== NLP3, Omega-amidase, chloroplastic, Arabidopsis thaliana ==

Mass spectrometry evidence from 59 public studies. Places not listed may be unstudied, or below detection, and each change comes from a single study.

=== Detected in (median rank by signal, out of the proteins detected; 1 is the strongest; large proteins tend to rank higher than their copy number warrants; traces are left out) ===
• cell suspension culture: #240 of 4800 (1 study)
• leaf epidermis (Arabidopsis thaliana with Fusarium graminearum): #540 of 3600 (1 study)
• seed: #710 of 4600 (2 studies, 570 to 850)
• rosette: #740 of 3100 (4 studies, 690 to 780)
• leaf epidermis: #820 of 3700 (1 study)
• cultured cells: #910 of 3500 (3 studies, 560 to 1600)
• whole plant: #1100 of 4600 (5 studies, 950 to 1200)
• seedling: #1100 of 4000 (19 studies, middle half 830 to 1400)
• seedling (Arabidopsis thaliana with Actinacidiphila bryophytorum): #870 of 2400 (1 study)
• seedling (Arabidopsis thaliana with Actinacidiphila cocklensis): #880 of 2400 (1 study)
• shoot: #1200 of 4400 (5 studies, 760 to 1600)
• dry seed: #1000 of 2800 (1 study)
• root: #1600 of 5700 (6 studies, 570 to 2100)
• leaf: #1100 of 2600 (13 studies, middle half 810 to 1200)

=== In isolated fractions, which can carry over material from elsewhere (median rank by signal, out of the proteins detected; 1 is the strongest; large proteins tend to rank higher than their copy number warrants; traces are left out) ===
• leaf, soluble fraction: #180 of 790 (1 study)
• cell suspension culture, soluble fraction: #530 of 6000 (1 study)
• hypocotyl, cytosol: #380 of 2900 (1 study)
• leaf, membranes: #380 of 2600 (1 study)
• seed, monosomes: #1000 of 6300 (1 study)
• seed, polysomes: #1100 of 5300 (1 study)

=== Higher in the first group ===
• imbibed (48 h) vs after-ripened seeds, monosomal fraction — seeds of Arabidopsis thaliana accession Cvi-0 — 2.2x (n=3)
• Cvi-0 vs Col-0, imbibed seeds, monosomal fraction — seeds of Arabidopsis thaliana accession Cvi-0 vs seeds of Arabidopsis thaliana accession Col-0 — 2.9x (n=3)
• rof1 rof2 double mutant vs wild type, both at 22 °C — rof1 rof2 double mutant Arabidopsis thaliana seedlings vs wild-type Arabidopsis thaliana seedlings — 2x (n=3)

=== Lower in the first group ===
• 10 mM KNO3 vs 1 mM KNO3, in anac mutant — roots of 11-day-old Arabidopsis thaliana seedlings — 1.8x (n=3)
• 48 h vs 26 h after imbibition — seeds of Arabidopsis thaliana Col-0 — 1.8x (n=3)